# Homo sapiens Retinoid isomerohydrolase (RPE65)

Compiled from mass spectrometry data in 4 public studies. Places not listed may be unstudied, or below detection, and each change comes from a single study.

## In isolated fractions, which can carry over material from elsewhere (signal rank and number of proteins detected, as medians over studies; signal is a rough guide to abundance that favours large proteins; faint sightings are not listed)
  retinal pigment epithelium, mitochondria-enriched fraction — #1 of 4100 (1 study)
  retina, RIPA buffer extract — #29 of 4600 (1 study)
  retina, lysis buffer extract — #270 of 4400 (1 study)
  hippocampus, lysis buffer extract — #900 of 4300 (1 study)

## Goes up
  doxycycline-induced EWSR1-FLI1 knockdown vs untreated — human A673 Ewing sarcoma cells with doxycycline-inducible EWSR1-FLI1 shRNA — 2× (n=3)
  day 3 vs day 0 of neuronal induction, 2D culture — human ReNcell neural stem cells differentiated into neurons — 4.9× (n=2)
  day 18 vs day 0 of neuronal induction, 2D culture — human ReNcell neural stem cells differentiated into neurons — 8.1× (n=2)